## Saccharomyces cerevisiae Probable dolichyl-phosphate-mannose--protein mannosyltransferase 7 (PMT7) [Q06644]

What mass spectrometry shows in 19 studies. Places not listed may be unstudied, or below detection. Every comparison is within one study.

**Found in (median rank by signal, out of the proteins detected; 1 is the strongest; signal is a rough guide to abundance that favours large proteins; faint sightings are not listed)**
• cultured cells  no. 2300 of 3900 (11 studies, middle half 1700 to 2600)

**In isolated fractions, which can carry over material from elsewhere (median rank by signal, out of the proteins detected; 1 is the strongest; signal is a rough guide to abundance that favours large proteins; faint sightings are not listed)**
• cultured cells, ER membranes, Elo3 immunoisolation  no. 380 of 2100 (1 study)
• cultured cells, ER membranes, Rtn1 immunoisolation  no. 340 of 1600 (1 study)
• cultured cells, vacuoles  no. 380 of 2000 (1 study)

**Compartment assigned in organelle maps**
• endoplasmic reticulum  yeast cells

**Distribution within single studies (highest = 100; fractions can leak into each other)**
• fractions of cultured cells: ER membranes, Rtn1 immunoisolation 100, carbonate-washed membranes 19, crude membranes 8, whole 4
• fractions of cultured cells: 6,000 g pellet 100, 3,000 g pellet 56, 1,000 g pellet 44, 12,000 g pellet 33, down to 24,000 g pellet 8

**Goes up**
• 2 h glycerol at 37°C vs glucose, wild type, in Saccharomyces cerevisiae BY4741 cells: 1.5× (n=4)
• desiccated and rehydrated soluble fraction vs total lysate, in clarified lysate of Saccharomyces cerevisiae BY4742 cells from log-phase culture: 4.2× (n=3)
• oleate vs glucose as carbon source, in whole cells of Saccharomyces cerevisiae strain BY4741: 1.6× (n=4)

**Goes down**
• 2 h recovery vs YPE growth, wild type, in Saccharomyces cerevisiae cells: 1.6× (n=3)
• 10 h vs 0 h in sporulation medium, in diploid SK1 budding yeast cells: 2.1× (n=3)
• spe1 deletion vs wild type, both under 6 h nitrogen starvation, in Saccharomyces cerevisiae BY4741 yeast cells: 2.7× (n=4)

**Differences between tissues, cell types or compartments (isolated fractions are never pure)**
• Elo3-isolated ER membranes vs whole cell lysate, in Saccharomyces cerevisiae cells expressing Elo3 bait grown in SCD complete medium: 30× higher (n=3)
• Rtn1-isolated ER membranes vs whole cell lysate, in Saccharomyces cerevisiae cells expressing Rtn1 bait grown in SCD complete medium: 21× higher (n=3)